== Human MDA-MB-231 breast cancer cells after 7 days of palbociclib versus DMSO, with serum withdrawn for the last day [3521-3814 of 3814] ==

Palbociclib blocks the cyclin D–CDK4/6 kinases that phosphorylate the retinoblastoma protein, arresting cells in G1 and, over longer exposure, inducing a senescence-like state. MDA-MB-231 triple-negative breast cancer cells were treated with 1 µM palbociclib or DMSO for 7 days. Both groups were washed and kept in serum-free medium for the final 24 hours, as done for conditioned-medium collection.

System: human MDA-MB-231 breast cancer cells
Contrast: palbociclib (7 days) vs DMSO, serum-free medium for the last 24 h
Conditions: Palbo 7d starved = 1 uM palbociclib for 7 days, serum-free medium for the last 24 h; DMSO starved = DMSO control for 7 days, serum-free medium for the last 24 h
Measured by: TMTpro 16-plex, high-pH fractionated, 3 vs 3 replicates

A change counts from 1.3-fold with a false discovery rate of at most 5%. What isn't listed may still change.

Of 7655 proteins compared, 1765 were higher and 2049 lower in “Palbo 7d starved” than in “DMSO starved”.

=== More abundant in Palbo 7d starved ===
TBC1D20, TBC1 domain family member 20: 1.3×, 3/3 agree
TRIM3, Tripartite motif-containing protein 3: 1.3×, 3/3 agree
CARD11, Caspase recruitment domain-containing protein 11: 1.3×, 3/3 agree
CBR4, 3-oxoacyl-[acyl-carrier-protein] reductase: 1.3×, 3/3 agree
ITGAV, Integrin alpha-V: 1.3×, 3/3 agree

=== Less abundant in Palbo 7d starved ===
RAB28, Ras-related protein Rab-28: 1.4×, 3/3 agree
NFXL1, NF-X1-type zinc finger protein NFXL1: 1.4×, 3/3 agree
SUGP2, SURP and G-patch domain-containing protein 2: 1.4×, 3/3 agree
PTCD1, Pentatricopeptide repeat-containing protein 1, mitochondrial: 1.4×, 3/3 agree
ING4, Inhibitor of growth protein 4: 1.4×, 3/3 agree
AKAP12, A-kinase anchor protein 12: 1.4×, 3/3 agree
SARNP, SAP domain-containing ribonucleoprotein: 1.4×, 3/3 agree
METTL14, N(6)-adenosine-methyltransferase non-catalytic subunit METTL14: 1.4×, 3/3 agree
HAUS8, HAUS augmin-like complex subunit 8: 1.4×, 3/3 agree
FBXL12, F-box/LRR-repeat protein 12: 1.4×, 3/3 agree
PSMG1, Proteasome assembly chaperone 1: 1.4×, 3/3 agree
MYBBP1A, Myb-binding protein 1A: 1.4×, 3/3 agree
URB1, Nucleolar pre-ribosomal-associated protein 1: 1.4×, 3/3 agree
CSTF2T, Cleavage stimulation factor subunit 2 tau variant: 1.4×, 3/3 agree
RPS6KA4, Ribosomal protein S6 kinase alpha-4: 1.4×, 3/3 agree
RPS27A, Ubiquitin-ribosomal protein eS31 fusion protein: 1.4×, 3/3 agree
LSM8, U6 snRNA-associated Sm-like protein LSm8: 1.4×, 3/3 agree
PDE12, 2',5'-phosphodiesterase 12: 1.4×, 3/3 agree
HAUS4, HAUS augmin-like complex subunit 4: 1.4×, 3/3 agree
PHC3, Polyhomeotic-like protein 3: 1.4×, 3/3 agree
RAD54L2, Helicase ARIP4: 1.4×, 3/3 agree
DDA1, DET1- and DDB1-associated protein 1: 1.4×, 3/3 agree
ARHGAP18, Rho GTPase-activating protein 18: 1.4×, 3/3 agree
SGF29, SAGA-associated factor 29: 1.4×, 3/3 agree
GTPBP10, GTP-binding protein 10: 1.4×, 3/3 agree
TSPYL1, Testis-specific Y-encoded-like protein 1: 1.4×, 3/3 agree
NUP160, Nuclear pore complex protein Nup160: 1.4×, 3/3 agree
SDHAF2, Succinate dehydrogenase assembly factor 2, mitochondrial: 1.4×, 3/3 agree
PHACTR4, Phosphatase and actin regulator 4: 1.4×, 3/3 agree
POGLUT2, Protein O-glucosyltransferase 2: 1.4×, 3/3 agree
CAPN15, Calpain-15: 1.4×, 3/3 agree
ZNF462, Zinc finger protein 462: 1.4×, 3/3 agree
USP4, Ubiquitin carboxyl-terminal hydrolase 4: 1.4×, 3/3 agree
STAMBPL1, AMSH-like protease: 1.4×, 3/3 agree
TP53, Cellular tumor antigen p53: 1.4×, 3/3 agree
MED18, Mediator of RNA polymerase II transcription subunit 18: 1.4×, 3/3 agree
CERS6, Ceramide synthase 6: 1.4×, 3/3 agree
CNOT7, CCR4-NOT transcription complex subunit 7: 1.4×, 3/3 agree
STMN1, Stathmin: 1.4×, 3/3 agree
CEP85, Centrosomal protein of 85 kDa: 1.4×, 3/3 agree
GLE1, mRNA export factor GLE1: 1.4×, 3/3 agree
BCL7A, B-cell CLL/lymphoma 7 protein family member A: 1.4×, 3/3 agree
RPS25, Small ribosomal subunit protein eS25: 1.4×, 3/3 agree
RPS10, Small ribosomal subunit protein eS10: 1.4×, 3/3 agree
SAP130, Histone deacetylase complex subunit SAP130: 1.4×, 3/3 agree
EMSY, BRCA2-interacting transcriptional repressor EMSY: 1.4×, 3/3 agree
RPAP3, RNA polymerase II-associated protein 3: 1.4×, 3/3 agree
KIAA1671, Uncharacterized protein KIAA1671: 1.4×, 3/3 agree
RPL31, Large ribosomal subunit protein eL31: 1.4×, 3/3 agree
DNAJB12, DnaJ homolog subfamily B member 12: 1.4×, 3/3 agree
ENPP1, Ectonucleotide pyrophosphatase/phosphodiesterase family member 1: 1.4×, 3/3 agree
PDCD2, Programmed cell death protein 2: 1.4×, 3/3 agree
YY2, Transcription factor YY2: 1.4×, 3/3 agree
YEATS2, YEATS domain-containing protein 2: 1.4×, 3/3 agree
UBASH3B, Ubiquitin-associated and SH3 domain-containing protein B: 1.4×, 3/3 agree
PRMT3, Protein arginine N-methyltransferase 3: 1.4×, 3/3 agree
TUSC1, Tumor suppressor candidate gene 1 protein: 1.4×, 3/3 agree
EIF4A1, Eukaryotic initiation factor 4A-I: 1.4×, 3/3 agree
LYRM2, LYR motif-containing protein 2: 1.4×, 3/3 agree
MTF2, Metal-response element-binding transcription factor 2: 1.4×, 3/3 agree
HECTD1, E3 ubiquitin-protein ligase HECTD1: 1.4×, 3/3 agree
CXorf38, Uncharacterized protein CXorf38: 1.4×, 3/3 agree
ICE2, Little elongation complex subunit 2: 1.4×, 3/3 agree
RPGR, X-linked retinitis pigmentosa GTPase regulator: 1.4×, 3/3 agree
RPL36, Large ribosomal subunit protein eL36: 1.4×, 3/3 agree
ERF, ETS domain-containing transcription factor ERF: 1.4×, 3/3 agree
RYBP, RING1 and YY1-binding protein: 1.4×, 3/3 agree
QKI, KH domain-containing RNA-binding protein QKI: 1.4×, 3/3 agree
BRF1, Transcription factor IIIB 90 kDa subunit: 1.4×, 3/3 agree
USP34, Ubiquitin carboxyl-terminal hydrolase 34: 1.4×, 3/3 agree
SMCHD1, Structural maintenance of chromosomes flexible hinge domain-containing protein 1: 1.4×, 3/3 agree
HDAC4, Histone deacetylase 4: 1.4×, 3/3 agree
KDM6A, Lysine-specific demethylase 6A: 1.4×, 3/3 agree
ZC3H15, Zinc finger CCCH domain-containing protein 15: 1.4×, 3/3 agree
NUCB2, Nucleobindin-2: 1.4×, 3/3 agree
SCAF1, Splicing factor, arginine/serine-rich 19: 1.4×, 3/3 agree
RPL29, Large ribosomal subunit protein eL29: 1.4×, 3/3 agree
CREB1, Cyclic AMP-responsive element-binding protein 1: 1.4×, 3/3 agree
TCEAL1, Transcription elongation factor A protein-like 1: 1.4×, 3/3 agree
SIMC1, SUMO-interacting motif-containing protein 1: 1.4×, 3/3 agree
TTI2, TELO2-interacting protein 2: 1.4×, 3/3 agree
RPL5, Large ribosomal subunit protein uL18: 1.4×, 3/3 agree
RPS16, Small ribosomal subunit protein uS9: 1.4×, 3/3 agree
UGT8, 2-hydroxyacylsphingosine 1-beta-galactosyltransferase: 1.4×, 3/3 agree
MAP3K4, Mitogen-activated protein kinase kinase kinase 4: 1.4×, 3/3 agree
RFK, Riboflavin kinase: 1.4×, 3/3 agree
PRPF39, Pre-mRNA-processing factor 39: 1.4×, 3/3 agree
CLP1, Polyribonucleotide 5'-hydroxyl-kinase Clp1: 1.4×, 3/3 agree
RPP25, Ribonuclease P protein subunit p25: 1.4×, 3/3 agree
NUP107, Nuclear pore complex protein Nup107: 1.4×, 3/3 agree
TFAM, Transcription factor A, mitochondrial: 1.4×, 3/3 agree
ZBTB43, Zinc finger and BTB domain-containing protein 43: 1.4×, 3/3 agree
TIFA, TRAF-interacting protein with FHA domain-containing protein A: 1.4×, 3/3 agree
ANAPC13, Anaphase-promoting complex subunit 13: 1.4×, 3/3 agree
ARHGAP26, Rho GTPase-activating protein 26: 1.4×, 3/3 agree
THUMPD3, tRNA (guanine(6)-N(2))-methyltransferase THUMP3: 1.4×, 3/3 agree
CWC25, Pre-mRNA-splicing factor CWC25 homolog: 1.4×, 3/3 agree
ARID4A, AT-rich interactive domain-containing protein 4A: 1.3×, 3/3 agree
ZC2HC1A, Zinc finger C2HC domain-containing protein 1A: 1.3×, 3/3 agree
URM1, Ubiquitin-related modifier 1: 1.3×, 3/3 agree
E2F6, Transcription factor E2F6: 1.3×, 3/3 agree
MCRS1, Microspherule protein 1: 1.3×, 3/3 agree
KDM3B, Lysine-specific demethylase 3B: 1.3×, 3/3 agree
SLC6A9, Sodium- and chloride-dependent glycine transporter 1: 1.3×, 3/3 agree
ELP6, Elongator complex protein 6: 1.3×, 3/3 agree
SRP19, Signal recognition particle 19 kDa protein: 1.3×, 3/3 agree
ZMYM2, Zinc finger MYM-type protein 2: 1.3×, 3/3 agree
TMCC3, Transmembrane and coiled-coil domain protein 3: 1.3×, 3/3 agree
SGTA, Small glutamine-rich tetratricopeptide repeat-containing protein alpha: 1.3×, 3/3 agree
TCOF1, Treacle protein: 1.3×, 3/3 agree
ATXN7L3B, Ataxin-7-like protein 3B: 1.3×, 3/3 agree
RGPD3, RanBP2-like and GRIP domain-containing protein 3: 1.3×, 3/3 agree
THOC7, THO complex subunit 7: 1.3×, 3/3 agree
CUL3, Cullin-3: 1.3×, 3/3 agree
ZNF316, Zinc finger protein 316: 1.3×, 3/3 agree
PPIH, Peptidyl-prolyl cis-trans isomerase H: 1.3×, 3/3 agree
CPSF1, Cleavage and polyadenylation specificity factor subunit 1: 1.3×, 3/3 agree
SLC29A1, Equilibrative nucleoside transporter 1: 1.3×, 3/3 agree
UROD, Uroporphyrinogen decarboxylase: 1.3×, 3/3 agree
COX15, Heme A synthase COX15: 1.3×, 3/3 agree
MKLN1, Muskelin: 1.3×, 3/3 agree
MED23, Mediator of RNA polymerase II transcription subunit 23: 1.3×, 3/3 agree
RPL15, Large ribosomal subunit protein eL15: 1.3×, 3/3 agree
RCCD1, RCC1 domain-containing protein 1: 1.3×, 3/3 agree
CTPS1, CTP synthase 1: 1.3×, 3/3 agree
RRS1, Ribosome biogenesis regulatory protein homolog: 1.3×, 3/3 agree
FNBP4, Formin-binding protein 4: 1.3×, 3/3 agree
STK17A, Serine/threonine-protein kinase 17A: 1.3×, 3/3 agree
TIMM17A, Mitochondrial import inner membrane translocase subunit Tim17-A: 1.3×, 3/3 agree
SNRPD3, Small nuclear ribonucleoprotein Sm D3: 1.3×, 3/3 agree
ANKLE2, Ankyrin repeat and LEM domain-containing protein 2: 1.3×, 3/3 agree
LARP4, La-related protein 4: 1.3×, 3/3 agree
BCL9L, B-cell CLL/lymphoma 9-like protein: 1.3×, 3/3 agree
R3HCC1, R3H and coiled-coil domain-containing protein 1: 1.3×, 3/3 agree
RPS19, Small ribosomal subunit protein eS19: 1.3×, 3/3 agree
TAF3, Transcription initiation factor TFIID subunit 3: 1.3×, 3/3 agree
FZD7, Frizzled-7: 1.3×, 3/3 agree
PDCD2L, Programmed cell death protein 2-like: 1.3×, 3/3 agree
PPP2R5C, Serine/threonine-protein phosphatase 2A 56 kDa regulatory subunit gamma isoform: 1.3×, 3/3 agree
BANF1, Barrier-to-autointegration factor: 1.3×, 3/3 agree
USP11, Ubiquitin carboxyl-terminal hydrolase 11: 1.3×, 3/3 agree
NSUN2, RNA cytosine C(5)-methyltransferase NSUN2: 1.3×, 3/3 agree
RPL10A, Large ribosomal subunit protein uL1: 1.3×, 3/3 agree
ZFAND5, AN1-type zinc finger protein 5: 1.3×, 3/3 agree
SLC25A32, Solute carrier family 25 member 32: 1.3×, 3/3 agree
ZNF567, Zinc finger protein 567: 1.3×, 3/3 agree
SNRNP27, U4/U6.U5 small nuclear ribonucleoprotein 27 kDa protein: 1.3×, 3/3 agree
BLTP3B, Bridge-like lipid transfer protein family member 3B: 1.3×, 3/3 agree
SLC5A6, Sodium-dependent multivitamin transporter: 1.3×, 3/3 agree
EIF3G, Eukaryotic translation initiation factor 3 subunit G: 1.3×, 3/3 agree
ANAPC10, Anaphase-promoting complex subunit 10: 1.3×, 3/3 agree
FIBP, Acidic fibroblast growth factor intracellular-binding protein: 1.3×, 3/3 agree
TAF11, Transcription initiation factor TFIID subunit 11: 1.3×, 3/3 agree
UAP1, UDP-N-acetylhexosamine pyrophosphorylase: 1.3×, 3/3 agree
CCDC77, Coiled-coil domain-containing protein 77: 1.3×, 3/3 agree
RPS24, Small ribosomal subunit protein eS24: 1.3×, 3/3 agree
ATN1, Atrophin-1: 1.3×, 3/3 agree
ZFC3H1, Zinc finger C3H1 domain-containing protein: 1.3×, 3/3 agree
NAA15, N-alpha-acetyltransferase 15, NatA auxiliary subunit: 1.3×, 3/3 agree
BCLAF1, Bcl-2-associated transcription factor 1: 1.3×, 3/3 agree
HNRNPLL, Heterogeneous nuclear ribonucleoprotein L-like: 1.3×, 3/3 agree
POLR1D, DNA-directed RNA polymerases I and III subunit RPAC2: 1.3×, 3/3 agree
WRNIP1, ATPase WRNIP1: 1.3×, 3/3 agree
RPL26, Large ribosomal subunit protein uL24: 1.3×, 3/3 agree
UBE2G1, Ubiquitin-conjugating enzyme E2 G1: 1.3×, 3/3 agree
NUAK1, NUAK family SNF1-like kinase 1: 1.3×, 3/3 agree
DHX36, ATP-dependent DNA/RNA helicase DHX36: 1.3×, 3/3 agree
RELL1, RELT-like protein 1: 1.3×, 3/3 agree
NKTR, NK-tumor recognition protein: 1.3×, 3/3 agree
C2CD5, C2 domain-containing protein 5: 1.3×, 3/3 agree
ESCO1, N-acetyltransferase ESCO1: 1.3×, 3/3 agree
MTCL2, Microtubule cross-linking factor 2: 1.3×, 3/3 agree
ERCC4, DNA repair endonuclease XPF: 1.3×, 3/3 agree
SMIM12, Small integral membrane protein 12: 1.3×, 3/3 agree
AKAP8L, A-kinase anchor protein 8-like: 1.3×, 3/3 agree
RPSA, Small ribosomal subunit protein uS2: 1.3×, 3/3 agree
FOXG1, Forkhead box protein G1: 1.3×, 3/3 agree
SIX4, Homeobox protein SIX4: 1.3×, 3/3 agree
NIBAN1, Protein Niban 1: 1.3×, 3/3 agree
IRF2BP2, Interferon regulatory factor 2-binding protein 2: 1.3×, 3/3 agree
MBNL1, Muscleblind-like protein 1: 1.3×, 3/3 agree
RPS11, Small ribosomal subunit protein uS17: 1.3×, 3/3 agree
DNAJB6, DnaJ homolog subfamily B member 6: 1.3×, 3/3 agree
ATRIP, ATR-interacting protein: 1.3×, 3/3 agree
LRRC8C, Volume-regulated anion channel subunit LRRC8C: 1.3×, 3/3 agree
FAM120C, Constitutive coactivator of PPAR-gamma-like protein 2: 1.3×, 3/3 agree
RPS13, Small ribosomal subunit protein uS15: 1.3×, 3/3 agree
VIRMA, Protein virilizer homolog: 1.3×, 3/3 agree
AFF1, AF4/FMR2 family member 1: 1.3×, 3/3 agree
UBE2I, SUMO-conjugating enzyme UBC9: 1.3×, 3/3 agree
SH3BP1, SH3 domain-binding protein 1: 1.3×, 3/3 agree
XRN2, 5'-3' exoribonuclease 2: 1.3×, 3/3 agree
CDK5RAP2, CDK5 regulatory subunit-associated protein 2: 1.3×, 3/3 agree
NUP98, Nuclear pore complex protein Nup98-Nup96: 1.3×, 3/3 agree
TAF2, Transcription initiation factor TFIID subunit 2: 1.3×, 3/3 agree
E2F4, Transcription factor E2F4: 1.3×, 3/3 agree
UBIAD1, UbiA prenyltransferase domain-containing protein 1: 1.3×, 3/3 agree
UBA52, Ubiquitin-ribosomal protein eL40 fusion protein: 1.3×, 3/3 agree
DDX24, ATP-dependent RNA helicase DDX24: 1.3×, 3/3 agree
ZNF761, Zinc finger protein 761: 1.3×, 3/3 agree
WDR82, WD repeat-containing protein 82: 1.3×, 3/3 agree
ZNF765, Zinc finger protein 765: 1.3×, 3/3 agree
PIH1D1, PIH1 domain-containing protein 1: 1.3×, 3/3 agree
INTS3, Integrator complex subunit 3: 1.3×, 3/3 agree
PCGF2, Polycomb group RING finger protein 2: 1.3×, 3/3 agree
HMCES, Abasic site processing protein HMCES: 1.3×, 3/3 agree
RPL19, Large ribosomal subunit protein eL19: 1.3×, 3/3 agree
AASDHPPT, L-aminoadipate-semialdehyde dehydrogenase-phosphopantetheinyl transferase: 1.3×, 3/3 agree
TFB1M, Dimethyladenosine transferase 1, mitochondrial: 1.3×, 3/3 agree
CBX4, E3 SUMO-protein ligase CBX4: 1.3×, 3/3 agree
PHF21A, PHD finger protein 21A: 1.3×, 3/3 agree
RPS18, Small ribosomal subunit protein uS13: 1.3×, 3/3 agree
BAG2, BAG family molecular chaperone regulator 2: 1.3×, 3/3 agree
UNG, Uracil-DNA glycosylase: 1.3×, 3/3 agree
TSEN15, tRNA-splicing endonuclease subunit Sen15: 1.3×, 3/3 agree
TRUB2, Pseudouridylate synthase TRUB2, mitochondrial: 1.3×, 3/3 agree
TXNDC9, Thioredoxin domain-containing protein 9: 1.3×, 3/3 agree
CNNM3, Metal transporter CNNM3: 1.3×, 3/3 agree
SHPK, Sedoheptulokinase: 1.3×, 3/3 agree
SIPA1L3, Signal-induced proliferation-associated 1-like protein 3: 1.3×, 3/3 agree
POLB, DNA polymerase beta: 1.3×, 3/3 agree
MED13, Mediator of RNA polymerase II transcription subunit 13: 1.3×, 3/3 agree
HMG20B, SWI/SNF-related matrix-associated actin-dependent regulator of chromatin subfamily E member 1-related: 1.3×, 3/3 agree
ALKBH8, tRNA (carboxymethyluridine(34)-5-O)-methyltransferase ALKBH8: 1.3×, 3/3 agree
RPL30, Large ribosomal subunit protein eL30: 1.3×, 3/3 agree
UBLCP1, Ubiquitin-like domain-containing CTD phosphatase 1: 1.3×, 3/3 agree
PTGES3, Prostaglandin E synthase 3: 1.3×, 3/3 agree
NUP54, Nucleoporin p54: 1.3×, 3/3 agree
GTPBP2, GTP-binding protein 2: 1.3×, 3/3 agree
RPL13A, Large ribosomal subunit protein uL13: 1.3×, 3/3 agree
MED24, Mediator of RNA polymerase II transcription subunit 24: 1.3×, 3/3 agree
EIF1B, Eukaryotic translation initiation factor 1b: 1.3×, 3/3 agree
TIMM23, Mitochondrial import inner membrane translocase subunit Tim23: 1.3×, 3/3 agree
LSM5, U6 snRNA-associated Sm-like protein LSm5: 1.3×, 3/3 agree
DCAF7, DDB1- and CUL4-associated factor 7: 1.3×, 3/3 agree
KDM4B, Lysine-specific demethylase 4B: 1.3×, 3/3 agree
UBAP2, Ubiquitin-associated protein 2: 1.3×, 3/3 agree
RPS28, Small ribosomal subunit protein eS28: 1.3×, 3/3 agree
CHMP2A, Charged multivesicular body protein 2a: 1.3×, 3/3 agree
MSH3, DNA mismatch repair protein Msh3: 1.3×, 3/3 agree
MYEF2, Myelin expression factor 2: 1.3×, 3/3 agree
HUS1, Checkpoint protein HUS1: 1.3×, 3/3 agree
MED12, Mediator of RNA polymerase II transcription subunit 12: 1.3×, 3/3 agree
CHD6, Chromodomain-helicase-DNA-binding protein 6: 1.3×, 3/3 agree
LSM12, Protein LSM12: 1.3×, 3/3 agree
RPS17, Small ribosomal subunit protein eS17: 1.3×, 3/3 agree
DKC1, H/ACA ribonucleoprotein complex subunit DKC1: 1.3×, 3/3 agree
NUDT16L1, Tudor-interacting repair regulator protein: 1.3×, 3/3 agree
PTOV1, Prostate tumor-overexpressed gene 1 protein: 1.3×, 3/3 agree
USP28, Ubiquitin carboxyl-terminal hydrolase 28: 1.3×, 3/3 agree
ABCE1, ATP-binding cassette sub-family E member 1: 1.3×, 3/3 agree
BRPF3, Bromodomain and PHD finger-containing protein 3: 1.3×, 3/3 agree
SETD1A, Histone-lysine N-methyltransferase SETD1A: 1.3×, 3/3 agree
AGO2, Protein argonaute-2: 1.3×, 3/3 agree
APEX1, DNA repair nuclease/redox regulator APEX1: 1.3×, 3/3 agree
AAMP, Angio-associated migratory cell protein: 1.3×, 3/3 agree
ARNT, Aryl hydrocarbon receptor nuclear translocator: 1.3×, 3/3 agree
GEMIN2, Gem-associated protein 2: 1.3×, 3/3 agree
ATAD2B, ATPase family AAA domain-containing protein 2B: 1.3×, 3/3 agree
EIF3I, Eukaryotic translation initiation factor 3 subunit I: 1.3×, 3/3 agree
UBE2D2, Ubiquitin-conjugating enzyme E2 D2: 1.3×, 3/3 agree
RPL17, Large ribosomal subunit protein uL22: 1.3×, 3/3 agree
PDAP1, 28 kDa heat- and acid-stable phosphoprotein: 1.3×, 3/3 agree
CDK5RAP1, Mitochondrial tRNA methylthiotransferase CDK5RAP1: 1.3×, 3/3 agree
ATG3, Ubiquitin-like-conjugating enzyme ATG3: 1.3×, 3/3 agree
CHM, Rab proteins geranylgeranyltransferase component A 1: 1.3×, 3/3 agree
IBTK, Inhibitor of Bruton tyrosine kinase: 1.3×, 3/3 agree
PMVK, Phosphomevalonate kinase: 1.3×, 3/3 agree
NOP9, Nucleolar protein 9: 1.3×, 3/3 agree
RPL35, Large ribosomal subunit protein uL29: 1.3×, 3/3 agree
PCID2, PCI domain-containing protein 2: 1.3×, 3/3 agree
HSP90AA1, Heat shock protein HSP 90-alpha: 1.3×, 3/3 agree
NGFR, Tumor necrosis factor receptor superfamily member 16: 1.3×, 3/3 agree
CBFA2T2, Protein CBFA2T2: 1.3×, 3/3 agree
LMNB2, Lamin-B2: 1.3×, 3/3 agree
TSC22D1, TSC22 domain family protein 1: 1.3×, 3/3 agree
RPL23, Large ribosomal subunit protein uL14: 1.3×, 3/3 agree
KEAP1, Kelch-like ECH-associated protein 1: 1.3×, 3/3 agree
FST, Follistatin: 1.3×, 3/3 agree
RPL38, Large ribosomal subunit protein eL38: 1.3×, 3/3 agree
DIDO1, Death-inducer obliterator 1: 1.3×, 3/3 agree
LSM3, U6 snRNA-associated Sm-like protein LSm3: 1.3×, 3/3 agree
BZW1, eIF5-mimic protein 2: 1.3×, 3/3 agree
MT1M, Metallothionein-1M: 1.3×, 3/3 agree
RPL7, Large ribosomal subunit protein uL30: 1.3×, 3/3 agree
RPL14, Large ribosomal subunit protein eL14: 1.3×, 3/3 agree
NOC3L, Nucleolar complex protein 3 homolog: 1.3×, 3/3 agree
KDM1B, Lysine-specific histone demethylase 2: 1.3×, 3/3 agree
DDX39B, Spliceosome RNA helicase DDX39B: 1.3×, 3/3 agree